== Cricetulus griseus Chloride channel protein (Clcn7) ==

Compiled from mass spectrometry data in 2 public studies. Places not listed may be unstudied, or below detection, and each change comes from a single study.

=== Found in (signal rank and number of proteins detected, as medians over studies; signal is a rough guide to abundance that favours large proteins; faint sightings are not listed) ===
- CHO-K1GS cells  no. 3000 of 4700 (1 study)

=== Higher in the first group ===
- ArtB subunit (7.25 µg/ml, 4 h) vs buffer — Chinese hamster ovary CHO-K1 cells — 1.6-fold (n=4)
- stationary phase (168 h) vs exponential growth phase (96 h) — non-antibody-producing CHO-K1GS cells grown in shake-flask culture — 1.9-fold (n=4)